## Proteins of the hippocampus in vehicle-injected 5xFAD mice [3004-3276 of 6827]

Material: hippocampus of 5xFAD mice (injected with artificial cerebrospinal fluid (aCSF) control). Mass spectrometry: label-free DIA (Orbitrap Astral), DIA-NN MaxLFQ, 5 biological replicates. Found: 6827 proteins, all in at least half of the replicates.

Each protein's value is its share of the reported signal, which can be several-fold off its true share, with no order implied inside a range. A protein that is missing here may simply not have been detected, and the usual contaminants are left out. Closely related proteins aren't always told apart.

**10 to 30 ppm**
2410004B18Rik; A2m; Abcb10; Abhd3; Ak5; Aldh1l2; Alg11; Amigo2; Ankrd63; Anks1a; Ano10.
Antkmt; Anxa1; Arfgap1; Arfgap2; Arid1a; Arl5a; Arpc1b; Atp9a; B3gat3; Bak1; Bcl7a.
Bid; Blnk; Brd4; Bscl2; Cbl; Ccdc90b; Ccdc91; Ccnyl1; Ccsap; Cd2ap; Chd1.
Chn1; Cldnd1; Clptm1l; Cmtr1; Cnst; Cntnap4; Cobll1; Cog5; Commd1; Commd4; Copa.
Cox15; Cp; Cpne2; Cpne9; Crabp1; Creld2; Crppa; Ctbs; Ctnna2; Cyp7b1; Daglb.
Dnajb2; Dnpep; Dock4; Drap1; Dym; Dync1i1; Ears2; Ecsit; Efl1; Elfn2; Emc1.
Emc2; Emc7; Enpep; Entpd3; Eny2; Eprs1; Eps8l2; Erap1; Erg28; F11r; Fbxo42.
Fcgr3; Fhip2a; Fhit; Flnb; Fnbp1; Fry; Fuca2; Gale; Galk2; Galnt16; Galnt2.
Galt; Gbe1; Gbf1; Gbp9; Gcat; Glmn; Gmpr; Gnpat; Golph3l; Gpaa1; Gpat4.
Grik3; Gstt2; Gtf2b; Hbs1l; Hdac11; Hdac2; Hdac4; Hdhd5; Hemk2; Hnrnpa0; Hnrnpa1.
Ier3ip1; Igsf11; Il16; Il18; Inpp5a; Ipo13; Iqgap2; Islr2; Itpr1; Josd2; Kcnc1.
Kcnd2; Kcnma1; Kirrel1; Klhl11; Lars2; Lhpp; Lmcd1; Lrfn4; Lrrtm1; Maged1; Magi2.
Map2k7; Mapda; Mapk8; Mblac2; Meak7; Mertk; Minpp1; Mtmr2; Mtx2; Mvd; Myd88.
Myo6; Naa20; Nherf2; Nipa1; Nrip3; Ntmt1; Ntrk3; Nudcd2; Nup153; Nup58; Osbp.
Padi2; Pcsk2; Pfdn5; Pik3r4; Pip4p1; Pip4p2; Pip5k1c; Pisd; Pitpnm1; Plcxd3; Plekha1.
Plekho2; Plppr3; Plxnc1; Pnck; Pofut2; Ppp1r13b; Ppp6r3; Prkaca; Prkce; Psmg1; Ptar1.
Ptgds; Ptgfrn; Ptk7; Ptpn1; Ptpn9; Ptprf; Pxk; Q8BGK9 (Uncharacterized protein C3orf18 homolog); Qtrt1; Rad23a; Raver1.
Rdh13; Reps1; Rnf13; Rnf170; Rpa1; Rpl23; Rps3; Rrp1; Ruvbl2; Scn2b; Scpep1.
Sec13; Sec16a; Septin2; Septin4; Serhl; Sestd1; Sft2d2; Shank3; Siae; Slc16a2; Slc25a40.
Slc29a3; Slc2a8; Slc7a11; Slc9a1; Smarcd1; Smim8; Smpd4; Snap23; Snapin; Snrpe; Spcs3.
Spg7; Srp54; St8sia3; Stam2; Stard3nl; Steap4; Stim1; Susd2; Sytl2; Szrd1; Tbc1d10a.
Tbc1d15; Tbc1d17; Thnsl2; Tiam2; Timm23; Timp2; Tmed8; Tmem214; Tmem223; Tmem266; Tomm5.
Tram1; Trhde; Tspan14; Tspan15; Tspan7; Ttc39b; Ttyh2; Tubgcp2; Tusc3; Ube2j1; Uqcc2.
Usp19; Usp7; Vars1; Vps11; Vps13b; Vps16; Vps28; Vps35l; Vps45; Vrk1; Vwa8.
Wars2; Wdr37; Wdr54; Yipf5; Zbp1; Zdhhc20; Zfyve16; Zwint; Zzef1.